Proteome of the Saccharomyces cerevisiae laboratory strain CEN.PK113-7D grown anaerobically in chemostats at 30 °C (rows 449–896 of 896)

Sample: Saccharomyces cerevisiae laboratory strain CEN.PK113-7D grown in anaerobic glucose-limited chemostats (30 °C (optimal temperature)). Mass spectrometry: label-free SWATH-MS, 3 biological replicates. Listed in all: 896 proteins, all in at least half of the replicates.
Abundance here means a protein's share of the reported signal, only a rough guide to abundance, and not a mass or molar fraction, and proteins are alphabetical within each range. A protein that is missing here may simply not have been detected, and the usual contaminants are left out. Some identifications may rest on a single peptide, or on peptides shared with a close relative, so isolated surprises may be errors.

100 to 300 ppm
- ACS2
- ADE16
- AGX1
- AIM2
- AMS1
- APA1
- ARB1
- ARC40
- ARP2
- ARP3
- ASN1
- ASN2
- ATX1
- BAT2
- BCY1
- BFR1
- CAM1
- CBR1
- CCT2
- CCT3
- CCT4
- CCT7
- CIR1
- CLU1
- CPS1
- CSE1
- DLD1
- DLD2
- DNM1
- ECM4
- EFM5
- ELP2
- EMP24
- ENT3
- ERG9
- ERV25
- FAA1
- FMP52
- FRA1
- FRS2
- GAD1
- GAS5
- GDH3
- GNA1
- GND2
- GPD2
- GRX1
- GRX3
- GSY2
- GVP36
- HIS2
- HUB1
- KAP123
- KRS1
- KTR1
- LEU1
- LSB5
- MCR1
- MTC1
- MVD1
- NAP1
- NIF3
- NIP1
- NMD3
- NNR2
- NOP1
- NPL3
- OM45
- PDC5
- PDX3
- PHB1
- PHO13
- POX1
- PRC1
- PRE9
- PRS2
- PRT1
- RAD23
- RBK1
- RDL1
- RIB5
- RLI1
- RPB8
- RPL15A
- RPL19B
- RPL35B
- RPN1
- RPN11
- RPN3
- RPN6
- RPN8
- RPP1A
- RPP1B
- RPS10A
- RPS14B
- RPS19B
- RPS21A
- RPS24B
- RPT6
- RTN1
- RVB2
- SBP1
- SDH3
- SEC24
- SEC61
- SER3
- SER33
- SHM1
- SHP1
- SLA2
- SSA3
- SSB1
- SUI2
- SUI3
- SUP35
- SWD2
- SXM1
- TFS1
- TIF3
- TIF35
- TIF5
- TIM44
- TUM1
- UGA1
- VMA3
- VPH1
- WBP1
- XPT1
- YBL036C
- YGR201C
- YHI9
- YJR096W
- YMR315W
- YNR071C
- YOR289W
- YPR010C-A
- YPT52
- YRB1
- YRO2

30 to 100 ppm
- AAH1
- ACB1
- ACP1
- ADE8
- ALD3
- ALT1
- AMD1
- ARC1
- ARC19
- ARC35
- ARO2
- ARO3
- ARX1
- ATP11
- ATP15
- ATP16
- AVL9
- AYR1
- BCP1
- BRX1
- CAB2
- CAP1
- CAT2
- CAT5
- CCT5
- CCT8
- CDC10
- CDC11
- CDC12
- CDC3
- CDC37
- CIT2
- CPR5
- CRM1
- CRN1
- CUB1
- DBP3
- DBP5
- DED81
- DOM34
- DUT1
- ECM15
- EHT1
- EIS1
- ELO3
- EMC2
- ENT2
- ERG12
- ERG26
- ERG27
- ERG3
- ERP1
- ERV14
- ERV29
- ETR1
- EUG1
- FMP41
- FMS1
- FPR3
- FUM1
- GET3
- GET4
- GGC1
- GIM5
- GLT1
- GOR1
- GPD1
- GRX2
- GRX8
- GSY1
- HBN1
- HCH1
- HEM1
- HEM15
- HIS5
- HOC1
- HRB1
- HTS1
- HYP2
- KGD2
- LHS1
- LYS1
- LYS2
- LYS20
- LYS21
- MAN2
- MAP2
- MCA1
- MCK1
- MEF1
- MGE1
- MIC60
- MKT1
- MNP1
- MRT4
- MSF1
- NCL1
- NDI1
- NFS1
- NIP7
- NIT3
- NNR1
- NOP2
- NSR1
- NUM1
- OLE1
- OSM1
- PBI2
- PCS60
- PDH1
- PET18
- PPH22
- PRE8
- PRO3
- PRS3
- PRS5
- PSE1
- PST1
- PTC2
- PTC3
- PUB1
- PXP2
- RAS1
- RCK2
- RPB7
- RPL22B
- RPL24B
- RPL32
- RPL33A
- RPL33B
- RPL38
- RPL8A
- RPL8B
- RPN12
- RPN2
- RPN9
- RPS0B
- RPS1A
- RPS1B
- RPS23A
- RPS27B
- RPS9B
- RPT2
- RPT3
- RPT4
- RRP5
- RSC8
- RSR1
- RVS161
- RVS167
- SAC1
- SCL1
- SCW10
- SDS23
- SEC17
- SEC31
- SHB17
- SMD3
- SOL2
- SPT16
- SSE2
- SSQ1
- SUI1
- SUP45
- SVF1
- TCB1
- TCP1
- TIM50
- TKL2
- TOM22
- TOM40
- TRM2
- TRP3
- TRX1
- TUB3
- TYS1
- UBC4
- UBP6
- UGA2
- URA1
- VAC8
- VMA6
- VMA8
- VPS29
- WRS1
- YHR020W
- YHR138C
- YMR196W
- YNL134C
- YOR131C
- YSA1

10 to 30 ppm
- AAP1
- ACL4
- ADH2
- APE3
- APE4
- ATP20
- BFR2
- BIO2
- CSR1
- CYB2
- DBP2
- DPH5
- DTD1
- ENP1
- ERG28
- ERP4
- GBP2
- GCN1
- GDH2
- GGA2
- GLN1
- GPG1
- HEK2
- HRR25
- HXT3
- IML2
- LSC2
- MAS2
- MDJ1
- MEX67
- MRP1
- MRPL7
- MRPS18
- MSS116
- NEW1
- NOP4
- NQM1
- NTH1
- NUG1
- PDX1
- POB3
- POS5
- PPX1
- PRE1
- PRE3
- PRE4
- PUT2
- PYK2
- QRI1
- RAI1
- RBG2
- RET2
- RFC3
- RIX1
- RPB4
- RPC40
- RPG1
- RPL43B
- RQC2
- SCO1
- SDS22
- SDS24
- SEC1
- SEC21
- SFB3
- SMX2
- SNZ1
- SSD1
- SSO2
- STM1
- SYP1
- TIF34
- TIF4631
- TOM20
- TOS1
- TPA1
- TSL1
- URA7
- URE2
- VPS74
- YIM1
- YJL055W
- YNR040W
- YRA1

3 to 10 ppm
- AIM46
- COP1
- CYC1
- ERO1
- HSP12
- LHP1
- MIS1
- MPD1
- MPD2
- MSC1
- PBP1
- RGI2
- RPL26B
- RPS9A
- RSC6
- SRP54
- SVL3
- TRM44
- TWF1
- URA8
- UTP4
- WTM2
- YAT2

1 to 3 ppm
- CAJ1
- DET1
- DSS4
- M1-1 protoxin (P01546)
- TSA2

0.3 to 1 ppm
- ACS1
- ATG42
- RFS1
- RPS15
- SPT5
- TMA22